Title: Ccdc86 (Coiled-coil domain-containing protein 86), Mus musculus

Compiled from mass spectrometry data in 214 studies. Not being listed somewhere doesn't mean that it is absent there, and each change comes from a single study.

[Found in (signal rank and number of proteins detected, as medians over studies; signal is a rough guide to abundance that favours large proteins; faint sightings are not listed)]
E0771 cells: #1100 of 6000 (1 study)
small cell lung cancer cells: #1200 of 5700 (1 study)
cultured microglia: #1500 of 7000 (1 study)
BMA3.1A7 cells: #1500 of 5500 (1 study)
ML-1 cells: #1900 of 7000 (1 study)
muscle stem cells: #1900 of 6900 (1 study)
BV-2 cells: #1800 of 6200 (3 studies, 1600 to 2000)
J774A.1 cells: #1800 of 5900 (1 study)
hepatoma cells: #2200 of 8600 (1 study)
pancreatic cancer cells: #2100 of 7100 (1 study)
Ba/F3 cells: #1900 of 5700 (1 study)
CD8+ T cells: #2100 of 6700 (12 studies, middle half 1800 to 2300)
Neuro-2a cells: #2200 of 6900 (3 studies, 1700 to 2300)
blood progenitor cells: #2400 of 8300 (1 study)
CGR8 cells: #2000 of 6000 (1 study)
lung tumor-derived cells: #1100 of 1800 (1 study)
mast cells: #2200 of 6600 (1 study)
posterior presomitic mesoderm: #2400 of 7400 (1 study)
IMG microglial cells: #2500 of 7700 (2 studies, 2200 to 2800)
somites: #2500 of 7500 (1 study)
anterior presomitic mesoderm: #2500 of 7500 (1 study)
immortalized bone marrow-derived macrophages: #2100 of 4900 (3 studies, 1900 to 2900)
naive CD8+ T cells: #2000 of 4700 (2 studies, 1800 to 2300)
activated B cells: #2600 of 7800 (2 studies, 1300 to 4000)
neuroblastoma tumor: #2700 of 8200 (2 studies, 2100 to 3300)
CD4+ T cells: #2600 of 7100 (6 studies, 2100 to 3400)
RAW264.7 cells: #2200 of 5100 (4 studies, 1200 to 3200)
skin fibroblasts: #2300 of 5400 (1 study)
bone marrow inflammatory monocytes: #2500 of 6700 (1 study)
spermatogonia: #2400 of 5900 (2 studies, 2000 to 2900)
NIH-3T3 cells: #2400 of 5700 (5 studies, 1700 to 2700)
blastocyst: #2300 of 5200 (2 studies, 2000 to 2700)
head: #2500 of 5800 (1 study)
C2C12 cells: #2800 of 7200 (1 study)
embryo: #2500 of 5700 (1 study)
pre-B cells: #1800 of 3100 (1 study)
colon epithelium (Mus musculus with Citrobacter rodentium): #2600 of 6300 (1 study)
MEF cells: #2400 of 5100 (1 study)
kidney medullary cells: #2200 of 4200 (1 study)
AML12 cells: #2500 of 5600 (2 studies, 1700 to 3300)
Th17 cells: #2700 of 6000 (1 study)
embryonic stem cells: #2400 of 5000 (18 studies, middle half 1700 to 2800)
immortalized macrophages: #2400 of 4900 (1 study)
Pfa1 cells: #2200 of 4100 (1 study)
LM3 cells: #2700 of 5800 (1 study)
pluripotent stem cells: #3000 of 7000 (1 study)
CLU177 cells: #2300 of 4100 (1 study)
MutuDC cells: #2900 of 6400 (1 study)
neural stem cells: #2800 of 6000 (2 studies, 1600 to 4000)
ovary: #3000 of 6900 (2 studies, 2300 to 3800)
embryo head: #3100 of 7400 (1 study)
LLC cells: #2700 of 5500 (1 study)
microglia: #2900 of 6300 (5 studies, 780 to 4700)
bEnd.3 cells: #2700 of 5600 (1 study)
mIMCD-3 cells: #2600 of 5100 (2 studies, 2400 to 2800)
primary myoblasts: #2600 of 5000 (2 studies, 1900 to 3400)
B16-F10 cells: #3300 of 7400 (1 study)
bone marrow monocytes: #2500 of 4200 (1 study)
lung adenocarcinoma cells: #2900 of 5500 (1 study)
lineage-negative bone marrow cells: #2500 of 4000 (1 study)
cytotoxic T cells: #3300 of 6600 (5 studies, 2200 to 3700)
splenic red pulp macrophages: #3200 of 6400 (1 study)
spinal cord macrophages: #3700 of 8400 (1 study)
spleen B cells: #3100 of 5900 (2 studies, 2900 to 3300)
pancreatic cancer organoids: #2900 of 5100 (1 study)
spermatocytes: #3400 of 7000 (1 study)
spinal cord neural stem cells: #3000 of 5400 (1 study)
bone marrow-derived macrophages: #3300 of 6200 (5 studies, 2400 to 4300)
MH22a cells: #3300 of 6300 (1 study)
embryonic fibroblasts: #3400 of 6600 (14 studies, middle half 2500 to 3700)
hematopoietic progenitor cells: #3400 of 6600 (1 study)
peritoneal macrophages: #3500 of 6800 (1 study)
T-cell blasts: #2700 of 4100 (1 study)
natural killer cells: #2900 of 4600 (2 studies, 2600 to 3200)
pancreatic epithelial cells: #3200 of 5400 (1 study)
activated CD4+ T cells: #2900 of 4400 (1 study)
pancreas: #3900 of 7900 (1 study)
hepatocytes: #3600 of 6600 (3 studies, 1500 to 4000)
colon epithelial cells: #3800 of 7300 (2 studies, 3600 to 4000)
AML cells: #3300 of 5600 (1 study)
glomerulus: #3800 of 7400 (2 studies, 2900 to 4700)
gastruloids: #3100 of 5000 (1 study)
fibroblasts: #3600 of 6400 (2 studies, 3100 to 4100)
T cells: #3700 of 6800 (2 studies, 3400 to 3900)
Paneth cells (Mus musculus with Salmonella enterica): #3000 of 4600 (1 study)
Paneth cells: #3100 of 4600 (1 study)
tenocytes: #3600 of 6200 (1 study)
cancer-associated fibroblasts: #3400 of 5500 (1 study)
marginal zone B cells: #3200 of 4900 (1 study)
splenic marginal zone B cells: #3200 of 4900 (1 study)
ileum: #3600 of 6100 (1 study)
peritoneal exudate cells: #3200 of 4700 (1 study)
paw skin: #3900 of 6900 (2 studies, 3800 to 4000)
B cells: #3900 of 6800 (2 studies, 3600 to 4100)
liver: #3900 of 6500 (13 studies, middle half 3100 to 4500)
round spermatids: #4100 of 7000 (1 study)
lymph node T cells: #4100 of 7000 (1 study)
Th2 cells: #4100 of 7200 (2 studies, 3300 to 4900)
spleen: #4400 of 7800 (6 studies, 2300 to 5300)
B16 cells: #3800 of 5600 (1 study)
cardiac outflow tract: #4000 of 6200 (1 study)
thymus: #4600 of 7900 (2 studies, 4100 to 5100)
colon: #5100 of 9400 (2 studies, 4100 to 6100)
primary neurons: #5100 of 9200 (1 study)
kidney tubules: #4500 of 6600 (1 study)
Hepa 1-6 cells: #4900 of 7800 (1 study)
intestinal epithelial cells: #5000 of 7300 (1 study)
spinal cord stem cell cultures: #5200 of 7700 (1 study)
testis: #5800 of 9600 (2 studies, 4400 to 7300)
glomeruli: #5900 of 9700 (1 study)
brain: #7200 of 11000 (1 study)

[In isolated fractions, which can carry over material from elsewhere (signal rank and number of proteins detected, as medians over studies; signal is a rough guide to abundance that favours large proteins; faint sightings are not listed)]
embryonic stem cells, chromatin: #310 of 3500 (4 studies, 250 to 900)
embryonic stem cells, nucleus: #470 of 4900 (2 studies, 310 to 640)
embryonic stem cells, acid-extracted histones: #240 of 1200 (1 study)
C2C12 cells, nucleus: #770 of 5800 (1 study)
embryonic stem cells, mitotic chromosomes: #640 of 3100 (1 study)
pluripotent stem cells, chromatin: #880 of 5600 (1 study)

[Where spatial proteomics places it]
nucleus, non-chromatin: E14TG2a cells

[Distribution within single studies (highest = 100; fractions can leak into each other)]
blastocyst 100, morula 58, 8-cell embryo 31, 4-cell embryo 15
kidney 100, liver 90, brain 35
fractions of neural stem cells: nucleus 100, cytosol 21, whole 20

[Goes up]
mouse oocytes and preimplantation embryos | 8-cell embryo vs 4-cell embryo | 2.1× (n=3)
primary B cells from mouse lymph nodes, activated in culture | LPS + IL-4 stimulation vs naive | 12× (n=3)
primary B cells from mouse lymph nodes | activated vs naive | 5.9× (n=3)
CD19+ B cells sorted from lymph nodes of adult C57BL/6 mice | LPS and IL-4 (24 h) vs naive | 3.9× (n=3)
B cells purified from lymph nodes of adult C57BL/6 mice | anti-CD40 (40 h) vs naive | 2.2× (n=3)
B cells purified from lymph nodes of adult C57BL/6 mice | anti-CD40 + IL-4 (40 h) vs naive | 2.5× (n=3)
B cells purified from lymph nodes of adult C57BL/6 mice | anti-IgM (40 h) vs naive | 2.3× (n=3)
B cells purified from lymph nodes of adult C57BL/6 mice | anti-IgM + anti-CD40 (40 h) vs naive | 2.7× (n=3); this study has 2 more such comparisons
primary CD4+ T cells from mice transduced with an empty vector | CD3/CD28 activation for 24 h vs non-stimulated, empty vector | 1.9× (n=4)
primary CD4+ T cells from mice transduced with an empty vector | CD3/CD28 activation for 48 h vs non-stimulated, empty vector | 2.1× (n=4)
CD8+ T cells from wild-type mice | CD3/CD28 stimulation for 48 h vs not stimulated, Foxk1 knockout | 1.8× (n=4)
EpCAM+ colonic epithelial cells sorted from distal colon of C57BL/6 mice | wild-type C. rodentium-attached cells (6 dpi) vs uninfected | 1.6× (n=3)
EpCAM+ colonic epithelial cells sorted from distal colon of C57BL/6 mice | CRM12 C. rodentium-attached cells (6 dpi) vs uninfected | 1.8× (n=3)
mouse embryonic fibroblasts and early iPSC colonies during reprogramming with Yamanaka factors | CYLD-deficient vs wild-type, day 4 of reprogramming | 2.1× (n=3)
mouse embryonic stem cells (E14TG2a) differentiated towards epiblast-like cells | 24 h of epiblast-like cell induction vs untreated | 1.5× (n=4)
mouse embryonic stem cells (E14TG2a) differentiated towards epiblast-like cells | 48 h of epiblast-like cell induction vs untreated | 1.7× (n=4)
mouse embryonic stem cell-derived gastruloids | 48 h vs 0 h | 1.6× (n=3)
mouse embryonic stem cell-derived gastruloids | 72 h vs 0 h | 1.7× (n=3)
mouse embryonic stem cell-derived gastruloids | 96 h vs 0 h | 1.5× (n=3)
medium conditioned for 24 h by gonadal white adipose tissue adipocytes from high-fat-diet-fed mice | medium from Atg7 knockout adipocytes vs medium from wild type adipocytes, both on high-fat diet | 1.7× (n=4)
immortalised bone marrow-derived macrophages (iBMDM) from mice, control sgRNA | LPS (12 h) vs untreated | 1.6× (n=4)
immortalized mouse macrophages (wild type) | LPS (6 h) vs untreated | 1.7× (n=3)
immortalized mouse macrophages with CRISPR MARCKS knockout | LPS (6 h) vs untreated, in MARCKS knockout cells | 1.8× (n=3)
immortalized mouse macrophages with CRISPR MARCKS knockout | LPS (24 h) vs untreated, in MARCKS knockout cells | 1.7× (n=3)
intestinal epithelial cells isolated from the colon of mice | wild-type Citrobacter rodentium infection vs uninfected | 1.9× (n=2)
liver of mice | liver-specific Lonp1 knockout vs wild type | 1.9× (n=3)
mouse embryonic fibroblast (MEF) cells | osmotic stress (sucrose 450 mosm/L, 24 h) vs control medium, both mock transfected | 1.8× (n=5)
MutuDC dendritic cell line from mouse | CpG vs mock | 1.8× (n=3)
naive CD4+ T cells purified from spleens of mice | 24 h activation with anti-CD3/CD28 vs resting, young mice | 4.4× (n=3)
mouse NIH-3T3 fibroblasts | valinomycin vs vehicle | 4.8× (n=3)
mouse NIH/3T3 fibroblasts | cycloheximide vs control | 2.5× (n=4)
cultured NG2-positive pericytes from mouse skin | siRNA knockdown vs negative control siRNA | 1.6× (n=3)
sorted male germ cells from mouse testis | round spermatids vs late diplotene spermatocytes | 1.5× (n=3)

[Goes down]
splenic follicular B cells from mice, sorted and activated in culture with anti-IgM and IL-4 for 24 h | Myc knockout vs control | 1.7× (n=3)
EpCAM+ colonic epithelial cells sorted from distal colon of C57BL/6 mice | C. rodentium-attached vs non-attached cells, wild-type infection at 6 dpi | 1.9× (n=3)
EpCAM+ colonic epithelial cells sorted from distal colon of C57BL/6 mice | C. rodentium-attached vs non-attached cells, CRM12 infection at 6 dpi | 1.6× (n=3)
chromatin purified by SPACE from 46C mouse embryonic stem cells | 2i + LIF medium vs serum + LIF medium | 2.1× (n=2)
immortalized bone-marrow-derived macrophages from mice | transfected Kdo2-lipid A (1 ng/mL, 24 h) vs untreated | 2.1× (n=3)
mini-gut organoids grown from mouse Lgr5+ intestinal stem cells in Matrigel | differentiated enterocyte-like state (Wnt inhibition with IWP-2) vs crypt-like state (Wnt stimulation with CHIR99021) | 4× (n=3)
mini-gut organoids grown in Matrigel from mouse Lgr5+ intestinal stem cells | differentiated (Wnt inhibition, IWP-2) vs crypt-like (Wnt stimulation, CHIR99021) | 4× (n=3)
liver of male C57BL/6 mice | NPLC0393 vs no NPLC0393, both with CCl4 | 1.6× (n=3)
mouse lung tumor-derived cells expressing Eml4-Alk variant 1 | alectinib vs DMSO | 2.4× (n=4)
mouse lung tumor-derived cells expressing Eml4-Alk variant 1 | lorlatinib vs DMSO | 2.5× (n=4)
mouse lung tumor-derived cells expressing Eml4-Alk variant 3 | lorlatinib vs DMSO | 2.9× (n=4)
NIH3T3 mouse fibroblast stable clones expressing human Erk1 | day 3 vs day 1 after plating, Erk1 R84H | 1.7× (n=3)
primary hepatocytes isolated from liver of adult male C57BL/6NTac mice and 2D-cultured vs liver of adult male C57BL/6NTac mice | 24 h 2D culture of primary hepatocytes vs whole liver | 2.6× (n=8)

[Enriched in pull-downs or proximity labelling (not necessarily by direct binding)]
anti-GFP pull-downs from nuclear extracts of mouse E14 embryonic stem cells | Mta2-GFP pull-down vs untagged control pull-down | quantified only in Mta2 bait (n=3, technical repeats)
anti-GFP pull-downs from nuclear extracts of mouse E14 embryonic stem cells | Mta2-GFP pull-down vs untagged control pull-down, both after Mbd3 deletion | quantified only in Mta2 bait Mbd3 deleted (n=3, technical repeats)
mitotic lysate pellet of metaphase-arrested mouse E14Tg2a embryonic stem cells | flow-sorted mitotic chromosomes vs mitotic lysate pellet | 5× (n=3)
anti-FLAG pull-downs from nuclear extracts of mouse embryonic stem cells | Flag-SUZ12-L pull-down vs untagged Suz12 knockout | quantified only in SUZ12-L rescue (n=3)
benzonase-treated chromatin immunoprecipitates from formaldehyde-crosslinked liver of C57BL/6N mice | BMAL1 pull-down vs IgG control, with benzonase | 2.9× (n=4)

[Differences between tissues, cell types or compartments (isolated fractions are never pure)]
Mus musculus bone marrow monocytes | CD11b-high vs CD11b-low precursors, both from control mice | 1.5× lower (n=4)
Mus musculus | villi vs crypts, both pair-fed | quantified only in Crypt pair-fed (n=7)
Mus musculus | kidney vs brain | 2.8× higher (n=2)
Mus musculus | liver vs brain | 2.6× higher (n=2)
mouse neural stem cells | nucleus vs whole cell input | 4.8× higher (n=4)
mouse neural stem cells | nucleus vs cytosol | 4.1× higher (n=4)
Mus musculus | pDC vs cDC1 | 2.4× lower (n=4)

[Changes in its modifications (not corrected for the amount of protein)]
S161 phosphorylation (Q9JJ89): mouse Ba/F3 pro-B cells expressing JAK2 | JAK2 V617F vs wild-type JAK2, both untreated | quantified only in V617F untreated (n=4)
S161 phosphorylation (Q9JJ89): mouse Ba/F3 pro-B cells expressing JAK2 | EPO vs untreated, wild-type JAK2 | quantified only in WT EPO (n=4)
S18 phosphorylation (Q9JJ89): mouse 3T3-L1 adipocytes differentiated in culture | TNF vs untreated, both insulin-stimulated | 1.7× higher (n=4)
S18 phosphorylation (Q9JJ89): mouse Ba/F3 pro-B cells expressing JAK2 | JAK2 V617F vs wild-type JAK2, both untreated | quantified only in WT untreated (n=4)
S191 phosphorylation (Q9JJ89): mouse Ba/F3 pro-B cells expressing JAK2 V617F | MEK inhibitor vs DMSO | quantified only in DMSO (n=4)
S194 phosphorylation (Q9JJ89): mouse 3T3-L1 adipocytes differentiated in culture | dexamethasone vs untreated, both unstimulated | 2.2× higher (n=4)
S194 phosphorylation (Q9JJ89): mouse Ba/F3 pro-B cells expressing JAK2 V617F | MEK inhibitor vs DMSO | 2.7× lower (n=4)
S225 phosphorylation (Q9JJ89): mouse Ba/F3 pro-B cells expressing JAK2 V617F | Ybx1 shRNA knockdown vs non-targeting shRNA | 1.7× higher (n=4)
S225 phosphorylation (Q9JJ89): mouse embryonic stem cells (E14TG2a) differentiated towards epiblast-like cells | 72 h of epiblast-like cell induction vs untreated | 3.5× higher (n=4)
S253 phosphorylation (Q9JJ89): mouse 3T3-L1 adipocytes differentiated in culture | dexamethasone vs untreated, both insulin-stimulated | 1.9× higher (n=4)
S253 phosphorylation (Q9JJ89): mouse 3T3-L1 adipocytes differentiated in culture | TNF vs untreated, both insulin-stimulated | 1.6× higher (n=4)
S253 phosphorylation (Q9JJ89): mouse 3T3-L1 adipocytes differentiated in culture | dexamethasone vs untreated, both unstimulated | 1.7× higher (n=4)
S283 phosphorylation (Q9JJ89): mouse 3T3-L1 adipocytes differentiated in culture | TNF vs untreated, both insulin-stimulated | 3.7× higher (n=4)
S283 phosphorylation (Q9JJ89): mouse 3T3-L1 adipocytes differentiated in culture | TNF vs untreated, both unstimulated | 3.1× higher (n=4)
S283 phosphorylation (Q9JJ89): mouse Ba/F3 cells expressing FLT3-ITD with the insertion in the juxtamembrane domain | quizartinib (24 h) vs untreated | 2.5× lower (n=4)
S283 phosphorylation (Q9JJ89): mouse embryonic stem cells grown in SILAC medium | etoposide (0.5 µM, 4 h) vs untreated | 2.4× lower (n=2)
S283 phosphorylation (Q9JJ89): quiescent primary lung fibroblasts from mice, grown to confluence in culture | 450 mOsm/l medium vs 350 mOsm/l control, both at 37 °C | 2× lower (n=2)
S283 phosphorylation (Q9JJ89): mouse NIH3T3 cell clones stably expressing human Erk1 | day 3 vs day 1 after plating, wild-type Erk1 | 3.5× lower (n=3)
S283 phosphorylation (Q9JJ89): mouse NIH3T3 cell clones stably expressing human Erk1 | day 3 vs day 1 after plating, Erk1 R84H | 2.6× lower (n=3)
S283 phosphorylation (Q9JJ89): mouse NIH3T3 cell clones stably expressing human Erk1 | day 3 vs day 1 after plating, Erk1 R84S | 2.4× lower (n=3)
S39 phosphorylation (Q9JJ89): cultured hippocampal neurons from mouse embryos (DIV21) | high KCl (56 mM, 5 min) vs low KCl (5.6 mM, 5 min) | 1.6× higher (n=4)
T188 phosphorylation (Q9JJ89): mouse 3T3-L1 adipocytes differentiated in culture | TNF vs untreated, both unstimulated | 3.5× higher (n=4)